**5-methyltetrahydropteroyltriglutamate--homocysteine methyltransferase (metE) in Mycobacterium tuberculosis**

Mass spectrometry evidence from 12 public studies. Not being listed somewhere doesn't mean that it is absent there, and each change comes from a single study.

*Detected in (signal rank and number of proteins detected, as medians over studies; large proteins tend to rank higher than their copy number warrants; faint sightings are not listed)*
- cultured cells | #9 of 2000 (11 studies, middle half 6 to 13)

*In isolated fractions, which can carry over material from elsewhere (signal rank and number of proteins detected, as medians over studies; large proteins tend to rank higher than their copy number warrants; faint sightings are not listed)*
- cultured cells, culture medium | #22 of 760 (2 studies, 6 to 39)

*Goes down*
- acid stress pH 4.5 vs pH 6.5 [culture filtrate of Mycobacterium tuberculosis clinical isolate S169 cultures]: 4.5-fold (n=3)